**Soluble proteins of Aquifex aeolicus VF5 grown autotrophically on hydrogen and thiosulfate**

Aquifex aeolicus is a hyperthermophilic, microaerophilic bacterium that oxidizes hydrogen and sulfur compounds. It fixes CO2 through the reverse tricarboxylic acid cycle, which depends on ferredoxin-linked pyruvate and 2-oxoglutarate oxidoreductases. Cells were grown at 85 °C under H2/CO2 with thiosulfate and a little oxygen, then harvested in late exponential phase. They were disrupted and ultracentrifuged, and the supernatant was digested in gel and profiled by shotgun mass spectrometry with spectral counting.

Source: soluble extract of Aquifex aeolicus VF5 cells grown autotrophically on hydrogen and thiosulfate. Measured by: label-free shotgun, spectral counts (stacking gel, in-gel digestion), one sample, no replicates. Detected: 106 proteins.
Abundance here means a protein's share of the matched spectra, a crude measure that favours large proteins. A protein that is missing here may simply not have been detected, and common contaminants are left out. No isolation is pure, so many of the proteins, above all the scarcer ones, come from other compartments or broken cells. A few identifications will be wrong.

1. Pyruvate carboxylase subunit B (ENJ61_02655); 8.9%
2. Inositol-3-phosphate synthase (ENJ61_05275); 7.4%
3. Elongation factor Tu (tuf); 6.6%
4. Chaperonin GroEL (groL); 4.4%
5. DNA-directed RNA polymerase subunit beta (rpoB); 2.5%
6. Acetyl-CoA carboxylase biotin carboxylase subunit (accC); 2.4%
7. N(4)-bis(aminopropyl)spermidine synthase (bpsA); 2.4%
8. Acetate--CoA ligase (acs); 2.1%
9. Ferredoxin oxidoreductase (ENJ61_06590); 2.1%
10. DNA-directed RNA polymerase (ENJ61_07850); 1.9%
11. Co-chaperonin GroES (groES); 1.7%
12. Elongation factor G (fusA); 1.6%
13. DNA-directed RNA polymerase subunit beta' (rpoC); 1.3%
14. 3-dehydroquinate synthase homolog (ENJ61_00740); 1.2%
15. Threonine synthase (ENJ61_02160); 1.2%
16. Aspartyl/glutamyl-tRNA(Asn/Gln) amidotransferase subunit B (gatB); 1.1%
17. Transcription termination factor Rho (rho); 1.1%
18. Aconitate hydratase (ENJ61_08070); 1.1%
19. Inosine-5'-monophosphate dehydrogenase (guaB); 1%
20. Chaperone protein DnaK (dnaK); 1%
21. NAD(P)/FAD-dependent oxidoreductase (ENJ61_01370); 1%
22. Acetyl-CoA carboxylase biotin carboxylase subunit (ENJ61_03805); 1%
23. 2-isopropylmalate synthase (leuA); 1%
24. succinate dehydrogenase (ENJ61_02525); 1%
25. Cysteine desulfurase (ENJ61_02880); 0.96%
26. AAA family ATPase (EYH37_01580); 0.96%
27. tRNA (guanine-N(7)-)-methyltransferase (yggH); 0.96%
28. HdrB1 (hdrB1); 0.87%
29. thiazole synthase (ENJ61_05415); 0.87%
30. 2,5-diamino-6-(ribosylamino)-4(3H)-pyrimidinone 5'-phosphate reductase (ENJ61_01655); 0.79%
31. Type I glutamate--ammonia ligase (glnA); 0.79%
32. Succinate--CoA ligase (sucD); 0.79%
33. Protein RecA (recA); 0.79%
34. ATP-dependent Clp protease ATP-binding subunit (ENJ61_02250); 0.7%
35. 3-isopropylmalate dehydratase large subunit (leuC); 0.7%
36. Serine hydroxymethyltransferase (ENJ61_02060); 0.7%
37. citrate synthase (unknown stereospecificity) (ENJ61_05115); 0.7%
38. Tyrosine--tRNA ligase (tyrS); 0.7%
39. Molybdopterin-synthase adenylyltransferase (moeB); 0.7%
40. LL-diaminopimelate aminotransferase (dapL); 0.61%
41. Cysteine--tRNA ligase (cysS); 0.61%
42. CoB--CoM heterodisulfide reductase iron-sulfur subunit A family protein (ENJ61_02095); 0.61%
43. ATP synthase subunit beta (atpD); 0.61%
44. Small ribosomal subunit biogenesis GTPase RsgA (YjeQ); 0.61%
45. Alanine--tRNA ligase (alaS); 0.61%
46. Tryptophan synthase beta chain (trpB); 0.52%
47. FAD-binding protein (ENJ61_09025); 0.52%
48. Ornithine carbamoyltransferase (argF); 0.52%
49. Aldehyde dehydrogenase family protein (EYH37_02525); 0.52%
50. Elongation factor Ts (tsf); 0.52%
51. Adenosylhomocysteinase (ahcY); 0.52%
52. Isoleucine--tRNA ligase (ENJ61_09080); 0.52%
53. D-3-phosphoglycerate dehydrogenase (ENJ61_06685); 0.52%
54. Succinate--CoA ligase subunit beta (ENJ61_01720); 0.52%
55. Succinyl-CoA synthetase subunit alpha (ENJ61_09010); 0.52%
56. Succinate--CoA ligase subunit beta (ENJ61_08030); 0.52%
57. Threonine synthase (EYH37_03320); 0.52%
58. Trigger factor (tig); 0.44%
59. Ketol-acid reductoisomerase (NADP(+)) (ilvC); 0.44%
60. Dihydrolipoyl dehydrogenase (lpdA); 0.44%
61. Fructose-1,6-bisphosphate aldolase/phosphatase (ENJ61_02300); 0.44%
62. Insulinase family protein (ENJ61_03660); 0.44%
63. OsmC family peroxiredoxin (ENJ61_07980); 0.44%
64. phosphoribosylamine--glycine ligase (ENJ61_07455); 0.44%
65. KamA family radical SAM protein (ENJ61_03815); 0.44%
66. Phosphoglucomutase/phosphomannomutase family protein (ENJ61_00670); 0.44%
67. Glycine--tRNA ligase beta subunit (glyS); 0.44%
68. Phosphoenolpyruvate synthase (ENJ61_02810); 0.44%
69. Tryptophan--tRNA ligase (trpS); 0.44%
70. Lysine--tRNA ligase (lysS); 0.44%
71. Gamma-glutamyl phosphate reductase (proA); 0.44%
72. endopeptidase La (ENJ61_03645); 0.44%
73. Iron-sulfur cluster assembly scaffold protein (ENJ61_05660); 0.44%
74. UvrABC system protein A (uvrA); 0.44%
75. Fe-S-containing hydro-lyase (ENJ61_04635); 0.44%
76. Enoyl-[acyl-carrier-protein] reductase (ENJ61_06145); 0.44%
77. Phosphomethylpyrimidine synthase (thiC); 0.35%
78. Glutamate synthase subunit alpha (ENJ61_06565); 0.35%
79. Ribonucleoside-diphosphate reductase (ENJ61_04110); 0.35%
80. Thymidylate synthase (FAD) (ENJ61_06990); 0.35%
81. Polyribonucleotide nucleotidyltransferase (pnp); 0.35%
82. Glutamyl-tRNA(Gln) amidotransferase subunit A (gatA); 0.35%
83. Succinate--CoA ligase (sucC); 0.35%
84. Disulfide reductase (ENJ61_02080); 0.35%
85. GMP synthase [glutamine-hydrolyzing] (guaA); 0.35%
86. Carbamoyl-phosphate synthase large subunit (carB); 0.26%
87. ATP-dependent Clp protease ATP-binding subunit ClpX (clpX); 0.26%
88. Anthranilate synthase component 1 (trpE); 0.26%
89. Translation initiation factor IF-2 (infB); 0.26%
90. Fructose-1,6-bisphosphate aldolase/phosphatase (fbp); 0.26%
91. DUF505 domain-containing protein (EYH37_06050); 0.26%
92. ATP synthase subunit alpha (atpA); 0.26%
93. DNA gyrase subunit B (gyrB); 0.26%
94. Histidinol dehydrogenase (hisD); 0.26%
95. Acetolactate synthase (ilvB); 0.26%
96. Aspartate--tRNA(Asp/Asn) ligase (aspS); 0.26%
97. Pantothenate synthetase (panC); 0.26%
98. (2Fe-2S)-binding protein (ENJ61_05840); 0.26%
99. Aldehyde dehydrogenase family protein (ENJ61_08370); 0.26%
100. ATP-dependent 6-phosphofructokinase (pfkA); 0.26%
101. NADH-quinone oxidoreductase subunit NuoF (nuoF); 0.26%
102. Probable 2,3-bisphosphoglycerate-independent phosphoglycerate mutase (apgM); 0.26%
103. tRNA uridine 5-carboxymethylaminomethyl modification enzyme MnmG (mnmG); 0.26%
104. valine--tRNA ligase (ENJ61_01135); 0.26%
105. P-II family nitrogen regulator (ENJ61_01760); 0.26%
106. DNA-directed RNA polymerase (EYH37_04170); 0.26%

Pyruvate carboxylase subunit B and inositol-3-phosphate synthase lead the list, followed by translation and folding machinery (elongation factors Tu and G, GroEL, GroES, DnaK) and RNA polymerase subunits. Carbon-fixation and central-metabolism enzymes are prominent: pyruvate carboxylase subunit B, acetyl-CoA carboxylase biotin carboxylase, a ferredoxin oxidoreductase, aconitate hydratase, citrate synthase and succinyl-CoA ligase. Values are each protein's share of the total spectral counts in a single sample, so they indicate relative abundance rather than amounts.